# HNRPA1, Heterogeneous nuclear ribonucleoprotein A1, isoform CRA_b, Homo sapiens [A0A024RAZ7]

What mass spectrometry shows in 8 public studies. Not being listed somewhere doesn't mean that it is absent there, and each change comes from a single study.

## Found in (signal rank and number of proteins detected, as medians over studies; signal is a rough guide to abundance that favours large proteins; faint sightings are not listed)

  T2 cells: no. 67 of 4700 (1 study)
  coronary artery smooth muscle cells: no. 240 of 3800 (1 study)
  gingival fibroblasts (Homo sapiens with Human alphaherpesvirus 1): no. 280 of 5200 (1 study)
  craniopharyngioma: no. 370 of 5300 (1 study)
  hTERT-BJ-5ta fibroblasts: no. 740 of 2300 (1 study)
  liver microtissues: no. 680 of 1300 (1 study)
  neutrophils: no. 1500 of 2500 (1 study)

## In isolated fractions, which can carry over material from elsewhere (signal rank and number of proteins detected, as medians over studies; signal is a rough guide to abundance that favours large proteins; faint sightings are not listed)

  naive pluripotent stem cells, chromatin: no. 22 of 5600 (1 study)